PA4026, Probable acetyltransferase in Pseudomonas aeruginosa

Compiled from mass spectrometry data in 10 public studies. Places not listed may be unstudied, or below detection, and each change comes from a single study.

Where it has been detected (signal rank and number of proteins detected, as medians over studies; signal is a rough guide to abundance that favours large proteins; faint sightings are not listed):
  cultured cells (Pseudomonas aeruginosa with Pseudomonas phage WCHPA-P1) | no. 1500 of 3400 (1 study)
  intracellular in epithelial cells (Pseudomonas aeruginosa with Homo sapiens) | no. 1700 of 4200 (1 study)
  cultured cells | no. 1500 of 3100 (8 studies, middle half 1400 to 1800)
  cultured cells (Pseudomonas aeruginosa with Pseudomonas phage phiKZ) | no. 1500 of 3000 (2 studies, 980 to 2100)

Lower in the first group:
  piperacillin (4 h) vs untreated 4 h control, in Pseudomonas aeruginosa clinical isolate LESB58 grown in cation-adjusted Mueller-Hinton broth: 1.7-fold (n=4)